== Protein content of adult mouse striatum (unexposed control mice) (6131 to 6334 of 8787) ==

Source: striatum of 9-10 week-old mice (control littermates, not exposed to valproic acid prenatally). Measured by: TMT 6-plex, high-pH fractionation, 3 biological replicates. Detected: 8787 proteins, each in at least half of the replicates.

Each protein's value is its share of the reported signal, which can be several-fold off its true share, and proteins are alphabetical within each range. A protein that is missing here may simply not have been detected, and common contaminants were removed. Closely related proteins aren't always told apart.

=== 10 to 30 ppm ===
{"gene": "Abcb6", "protein": "ATP-binding cassette sub-family B member 6"}
{"gene": "Abhd5", "protein": "1-acylglycerol-3-phosphate O-acyltransferase ABHD5"}
{"gene": "Abi3", "protein": "ABI gene family member 3"}
{"gene": "Acot2", "protein": "Acyl-coenzyme A thioesterase 2, mitochondrial"}
{"gene": "Acvr1b", "protein": "Activin receptor type-1B"}
{"gene": "Acy3", "protein": "N-acyl-aromatic-L-amino acid amidohydrolase (carboxylate-forming)"}
{"gene": "Adarb1", "protein": "Double-stranded RNA-specific editase 1"}
{"gene": "Appbp2", "protein": "Amyloid protein-binding protein 2"}
{"gene": "Armc9", "protein": "LisH domain-containing protein ARMC9"}
{"gene": "Atxn1l", "protein": "Ataxin-1-like"}
{"gene": "B4gat1", "protein": "Beta-1,4-glucuronyltransferase 1"}
{"gene": "Blnk", "protein": "B-cell linker protein"}
{"gene": "Bloc1s2", "protein": "Biogenesis of lysosome-related organelles complex 1 subunit 2"}
{"gene": "Brpf1", "protein": "Peregrin"}
{"gene": "Camkmt", "protein": "Calmodulin-lysine N-methyltransferase"}
{"gene": "Ccdc134", "protein": "Coiled-coil domain-containing protein 134"}
{"gene": "Ccdc86", "protein": "Coiled-coil domain-containing protein 86"}
{"gene": "Cdkal1", "protein": "Threonylcarbamoyladenosine tRNA methylthiotransferase"}
{"gene": "Cers1", "protein": "Ceramide synthase 1"}
{"gene": "Cgref1", "protein": "Cell growth regulator with EF hand domain protein 1"}
{"gene": "Clasrp", "protein": "CLK4-associating serine/arginine rich protein"}
{"gene": "Cmss1", "protein": "Protein CMSS1"}
{"gene": "Cmtm5", "protein": "CKLF-like MARVEL transmembrane domain-containing protein 5"}
{"gene": "Cnpy4", "protein": "Protein canopy homolog 4"}
{"gene": "Col6a2", "protein": "Collagen alpha-2(VI) chain"}
{"gene": "Csnk1g2", "protein": "Casein kinase I isoform gamma-2"}
{"gene": "Cx3cl1", "protein": "Fractalkine"}
{"gene": "Dach1", "protein": "Dachshund homolog 1"}
{"gene": "Dcbld2", "protein": "Discoidin, CUB and LCCL domain-containing protein 2"}
{"gene": "Dcun1d4", "protein": "DCN1-like protein 4"}
{"gene": "Dda1", "protein": "DET1- and DDB1-associated protein 1"}
{"gene": "Ddx59", "protein": "Probable ATP-dependent RNA helicase DDX59"}
{"gene": "Derpc", "protein": "Decreased expression in renal and prostate cancer protein"}
{"gene": "Dgat1", "protein": "Diacylglycerol O-acyltransferase 1"}
{"gene": "Dipk1b", "protein": "Divergent protein kinase domain 1B"}
{"gene": "Dnah2", "protein": "Dynein axonemal heavy chain 2"}
{"gene": "Dnajc15", "protein": "DnaJ homolog subfamily C member 15"}
{"gene": "Dus2", "protein": "tRNA-dihydrouridine(20) synthase [NAD(P)+]-like"}
{"gene": "Dut", "protein": "Deoxyuridine 5'-triphosphate nucleotidohydrolase"}
{"gene": "Ebpl", "protein": "Emopamil-binding protein-like"}
{"gene": "Ehhadh", "protein": "Peroxisomal bifunctional enzyme"}
{"gene": "Ei24", "protein": "Etoposide-induced protein 2.4"}
{"gene": "Eid2", "protein": "EP300-interacting inhibitor of differentiation 2"}
{"gene": "Eppk1", "protein": "Epiplakin"}
{"gene": "Fadd", "protein": "FAS-associated death domain protein"}
{"gene": "Fam114a1", "protein": "Protein Noxp20"}
{"gene": "Fau", "protein": "Ubiquitin-like FUBI-ribosomal protein eS30 fusion protein"}
{"gene": "Fbxo10", "protein": "F-box only protein 10"}
{"gene": "Fcgr1", "protein": "High affinity immunoglobulin gamma Fc receptor I"}
{"gene": "Fchsd1", "protein": "F-BAR and double SH3 domains protein 1"}
{"gene": "Fem1aa", "protein": "Protein fem-1 homolog A-A"}
{"gene": "Fgd4", "protein": "FYVE, RhoGEF and PH domain-containing protein 4"}
{"gene": "Fhod1", "protein": "FH1/FH2 domain-containing protein 1"}
{"gene": "Filip1", "protein": "Filamin-A-interacting protein 1"}
{"gene": "Flcn", "protein": "Folliculin"}
{"gene": "Foxk2", "protein": "Forkhead box protein K2"}
{"gene": "Fzd2", "protein": "Frizzled-2"}
{"gene": "Gabrg1", "protein": "Gamma-aminobutyric acid receptor subunit gamma-1"}
{"gene": "Galc", "protein": "Galactocerebrosidase"}
{"gene": "Galnt13", "protein": "Polypeptide N-acetylgalactosaminyltransferase 13"}
{"gene": "Gle1", "protein": "mRNA export factor GLE1"}
{"gene": "Gpx7", "protein": "Glutathione peroxidase 7"}
{"gene": "Grin2d", "protein": "Glutamate receptor ionotropic, NMDA 2D"}
{"gene": "H2ac21", "protein": "Histone H2A type 2-B"}
{"gene": "Hacl1", "protein": "2-hydroxyacyl-CoA lyase 1"}
{"gene": "Hikeshi", "protein": "Protein Hikeshi"}
{"gene": "Hpf1", "protein": "Histone PARylation factor 1"}
{"gene": "Htr2a", "protein": "5-hydroxytryptamine receptor 2A"}
{"gene": "Hyi", "protein": "Putative hydroxypyruvate isomerase"}
{"gene": "Ift57", "protein": "Intraflagellar transport protein 57 homolog"}
{"gene": "Igdcc4", "protein": "Immunoglobulin superfamily DCC subclass member 4"}
{"gene": "Igfbp5", "protein": "Insulin-like growth factor-binding protein 5"}
{"gene": "Igsf1", "protein": "Immunoglobulin superfamily member 1"}
{"gene": "Ints11", "protein": "Integrator complex subunit 11"}
{"gene": "Irf3", "protein": "Interferon regulatory factor 3"}
{"gene": "Itga3", "protein": "Integrin alpha-3"}
{"gene": "Itgb3", "protein": "Integrin beta-3"}
{"gene": "Itm2a", "protein": "Integral membrane protein 2A"}
{"gene": "Jam2", "protein": "Junctional adhesion molecule B"}
{"gene": "Kcnh2", "protein": "Voltage-gated inwardly rectifying potassium channel KCNH2"}
{"gene": "Kcnh5", "protein": "Voltage-gated delayed rectifier potassium channel KCNH5"}
{"gene": "Kdm2b", "protein": "Lysine-specific demethylase 2B"}
{"gene": "Khdc4", "protein": "KH homology domain-containing protein 4"}
{"gene": "Kpna2", "protein": "Importin subunit alpha-1"}
{"gene": "Kti12", "protein": "Protein KTI12 homolog"}
{"gene": "Lamtor3", "protein": "Ragulator complex protein LAMTOR3"}
{"gene": "Lgals1", "protein": "Galectin-1"}
{"gene": "Lmln", "protein": "Leishmanolysin-like peptidase"}
{"gene": "Lrrc20", "protein": "Leucine-rich repeat-containing protein 20"}
{"gene": "Lrrc58", "protein": "Leucine-rich repeat-containing protein 58"}
{"gene": "Lypla1", "protein": "Acyl-protein thioesterase 1"}
{"gene": "Map1lc3b", "protein": "Microtubule-associated protein 1 light chain 3 beta"}
{"gene": "Med15", "protein": "Mediator of RNA polymerase II transcription subunit 15"}
{"gene": "Mgat2", "protein": "Alpha-1,6-mannosyl-glycoprotein 2-beta-N-acetylglucosaminyltransferase"}
{"gene": "Mgat5", "protein": "Alpha-1,6-mannosylglycoprotein 6-beta-N-acetylglucosaminyltransferase A"}
{"gene": "Mpped2", "protein": "Metallophosphoesterase MPPED2"}
{"gene": "Mrpl14", "protein": "Large ribosomal subunit protein uL14m"}
{"gene": "Mrpl33", "protein": "Large ribosomal subunit protein bL33m"}
{"gene": "Mrps11", "protein": "Small ribosomal subunit protein uS11m"}
{"gene": "Mrps24", "protein": "Small ribosomal subunit protein uS3m"}
{"gene": "Msmo1", "protein": "Methylsterol monooxygenase 1"}
{"gene": "Mt3", "protein": "Metallothionein-3"}
{"gene": "Mta3", "protein": "Metastasis-associated protein MTA3"}
{"gene": "Mtg1", "protein": "Mitochondrial ribosome-associated GTPase 1"}
{"gene": "Mtnd1", "protein": "NADH-ubiquinone oxidoreductase chain 1"}
{"gene": "Mtss1", "protein": "Protein MTSS 1"}
{"gene": "Naa16", "protein": "N-alpha-acetyltransferase 16, NatA auxiliary subunit"}
{"gene": "Nap1l3", "protein": "Nucleosome assembly protein 1-like 3"}
{"gene": "Nat8l", "protein": "N-acetylaspartate synthetase"}
{"gene": "Ncoa6", "protein": "Nuclear receptor coactivator 6"}
{"gene": "Ndc1", "protein": "Nucleoporin NDC1"}
{"gene": "Nfix", "protein": "Nuclear factor 1 X-type"}
{"gene": "Nfrkb", "protein": "Nuclear factor related to kappa-B-binding protein"}
{"gene": "Nr1d2", "protein": "Nuclear receptor subfamily 1 group D member 2"}
{"gene": "Nr2f1", "protein": "COUP transcription factor 1"}
{"gene": "Nrip2", "protein": "Nuclear receptor-interacting protein 2"}
{"gene": "Ntaq1", "protein": "Protein N-terminal glutamine amidohydrolase"}
{"gene": "Ntng2", "protein": "Netrin-G2"}
{"gene": "Nudt16l1", "protein": "Tudor-interacting repair regulator protein"}
{"gene": "Nutf2", "protein": "Nuclear transport factor 2"}
{"gene": "Olig1", "protein": "Oligodendrocyte transcription factor 1"}
{"gene": "Otof", "protein": "Otoferlin"}
{"gene": "Otub2", "protein": "Ubiquitin thioesterase OTUB2"}
{"gene": "P2ry1", "protein": "P2Y purinoceptor 1"}
{"gene": "Paat", "protein": "ATPase PAAT"}
{"gene": "Paqr4", "protein": "Progestin and adipoQ receptor family member 4"}
{"gene": "Parvb", "protein": "Beta-parvin"}
{"gene": "Pdcd2", "protein": "Programmed cell death protein 2"}
{"gene": "Pdzd11", "protein": "PDZ domain-containing protein 11"}
{"gene": "Pecr", "protein": "Peroxisomal trans-2-enoyl-CoA reductase"}
{"gene": "Pex10", "protein": "Peroxisome biogenesis factor 10"}
{"gene": "Pign", "protein": "GPI ethanolamine phosphate transferase 1"}
{"gene": "Pkp2", "protein": "Plakophilin-2"}
{"gene": "Pla2g15", "protein": "Lysosomal phospholipase A and acyltransferase"}
{"gene": "Plcg2", "protein": "1-phosphatidylinositol 4,5-bisphosphate phosphodiesterase gamma-2"}
{"gene": "Plekhb1", "protein": "Pleckstrin homology domain-containing family B member 1"}
{"gene": "Plk2", "protein": "Serine/threonine-protein kinase PLK2"}
{"gene": "Polr2e", "protein": "DNA-directed RNA polymerases I, II, and III subunit RPABC1"}
{"gene": "Pphln1", "protein": "Periphilin-1"}
{"gene": "Prkcq", "protein": "Protein kinase C theta type"}
{"gene": "Prkd1", "protein": "Serine/threonine-protein kinase D1"}
{"gene": "Prune2", "protein": "Protein prune homolog 2"}
{"gene": "Q6PIU9", "protein": "Uncharacterized protein FLJ45252 homolog"}
{"gene": "Rab13", "protein": "Ras-related protein Rab-13"}
{"gene": "Ramac", "protein": "RNA guanine-N7 methyltransferase activating subunit"}
{"gene": "Rapgefl1", "protein": "Rap guanine nucleotide exchange factor-like 1"}
{"gene": "Rbpj", "protein": "Recombining binding protein suppressor of hairless"}
{"gene": "Rdh12", "protein": "Retinol dehydrogenase 12"}
{"gene": "Rgs3", "protein": "Regulator of G-protein signaling 3"}
{"gene": "Rit2", "protein": "GTP-binding protein Rit2"}
{"gene": "Rnaset2a", "protein": "Ribonuclease T2-A"}
{"gene": "Rnf5", "protein": "E3 ubiquitin-protein ligase RNF5"}
{"gene": "Rnps1", "protein": "RNA-binding protein with serine-rich domain 1"}
{"gene": "Rspry1", "protein": "RING finger and SPRY domain-containing protein 1"}
{"gene": "Rtf2", "protein": "Replication termination factor 2"}
{"gene": "S1pr5", "protein": "Sphingosine 1-phosphate receptor 5"}
{"gene": "Samd8", "protein": "Sphingomyelin synthase-related protein 1"}
{"gene": "Sdf2l1", "protein": "Stromal cell-derived factor 2-like protein 1"}
{"gene": "Selenof", "protein": "Selenoprotein F"}
{"gene": "Selenot", "protein": "Thioredoxin reductase-like selenoprotein T"}
{"gene": "Sema3e", "protein": "Semaphorin-3E"}
{"gene": "Sema5a", "protein": "Semaphorin-5A"}
{"gene": "Serhl", "protein": "Serine hydrolase-like protein"}
{"gene": "Sesn1", "protein": "Sestrin-1"}
{"gene": "Sf3b4", "protein": "Splicing factor 3B subunit 4"}
{"gene": "Slc18a2", "protein": "Synaptic vesicular amine transporter"}
{"gene": "Slc24a3", "protein": "Sodium/potassium/calcium exchanger 3"}
{"gene": "Slc25a26", "protein": "Mitochondrial S-adenosylmethionine carrier protein"}
{"gene": "Slc25a29", "protein": "Mitochondrial basic amino acids transporter"}
{"gene": "Slit2", "protein": "Slit homolog 2 protein"}
{"gene": "Slitrk2", "protein": "SLIT and NTRK-like protein 2"}
{"gene": "Smpdl3a", "protein": "Cyclic GMP-AMP phosphodiesterase SMPDL3A"}
{"gene": "Spred2", "protein": "Sprouty-related, EVH1 domain-containing protein 2"}
{"gene": "St7l", "protein": "Suppressor of tumorigenicity 7 protein-like"}
{"gene": "Stac2", "protein": "SH3 and cysteine-rich domain-containing protein 2"}
{"gene": "Suco", "protein": "SUN domain-containing ossification factor"}
{"gene": "Swi5", "protein": "DNA repair protein SWI5 homolog"}
{"gene": "Synj2", "protein": "Synaptojanin-2"}
{"gene": "Tada3", "protein": "Transcriptional adapter 3"}
{"gene": "Taf10", "protein": "Transcription initiation factor TFIID subunit 10"}
{"gene": "Tmem179", "protein": "Transmembrane protein 179"}
{"gene": "Tmem201", "protein": "Transmembrane protein 201"}
{"gene": "Tmem231", "protein": "Transmembrane protein 231"}
{"gene": "Tomm20", "protein": "Mitochondrial import receptor subunit TOM20 homolog"}
{"gene": "Tpgs1", "protein": "Tubulin polyglutamylase complex subunit 1"}
{"gene": "Tpp1", "protein": "Tripeptidyl-peptidase 1"}
{"gene": "Trim56", "protein": "E3 ubiquitin-protein ligase TRIM56"}
{"gene": "Trir", "protein": "Telomerase RNA component interacting RNase"}
{"gene": "Trmt11", "protein": "tRNA (guanine(10)-N(2))-methyltransferase TRMT11"}
{"gene": "Trp53i11", "protein": "Tumor protein p53-inducible protein 11"}
{"gene": "Trpm1", "protein": "Transient receptor potential cation channel subfamily M member 1"}
{"gene": "Txnrd3", "protein": "Thioredoxin reductase 3"}
{"gene": "Usp12", "protein": "Ubiquitin carboxyl-terminal hydrolase 12"}
{"gene": "Utp15", "protein": "U3 small nucleolar RNA-associated protein 15 homolog"}
{"gene": "Vangl2", "protein": "Vang-like protein 2"}
{"gene": "Vstm2l", "protein": "V-set and transmembrane domain-containing protein 2-like protein"}
{"gene": "Wac", "protein": "WW domain-containing adapter protein with coiled-coil"}
{"gene": "Wdr70", "protein": "WD repeat-containing protein 70"}
{"gene": "Wtap", "protein": "Pre-mRNA-splicing regulator WTAP"}
{"gene": "Xdh", "protein": "Xanthine dehydrogenase/oxidase"}
{"gene": "Ydjc", "protein": "Carbohydrate deacetylase"}
{"gene": "Znf428", "protein": "Zinc finger protein 428"}
{"gene": "Znf668", "protein": "Zinc finger protein 668"}
{"gene": "Znf800", "protein": "Zinc finger protein 800"}